Metabolites identified in wild-type Pseudomonas aeruginosa PA14 cultures by LC-MS/MS

Cultures of wild-type Pseudomonas aeruginosa PA14, a virulent clinical strain of an opportunistic pathogen, were analysed by liquid chromatography coupled to high-resolution mass spectrometry in positive ionisation mode. Compounds were named by matching their fragment spectra to reference libraries, so only a small subset of the metabolites present is covered.

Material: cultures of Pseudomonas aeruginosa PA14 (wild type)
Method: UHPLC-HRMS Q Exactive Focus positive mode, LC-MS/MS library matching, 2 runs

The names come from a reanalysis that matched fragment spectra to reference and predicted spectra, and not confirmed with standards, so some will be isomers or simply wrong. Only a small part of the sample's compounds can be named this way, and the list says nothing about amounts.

3-Oxo-C12 homoserine lactone: found in 2 of 2 runs; AMP: found in 2 of 2 runs; Dihydroaeruginoic acid: found in 2 of 2 runs; Glutamic acid: found in 2 of 2 runs; Methionine sulfoxide: found in 1 of 2 runs.

Two compounds are characteristic of P. aeruginosa: 3-oxo-C12 homoserine lactone, the autoinducer of the las quorum-sensing system, and dihydroaeruginoic acid, an intermediate in the biosynthesis of the siderophore pyochelin. The culture medium and whether cells or spent medium were extracted are not described, so some small molecules may come from the medium rather than the bacteria.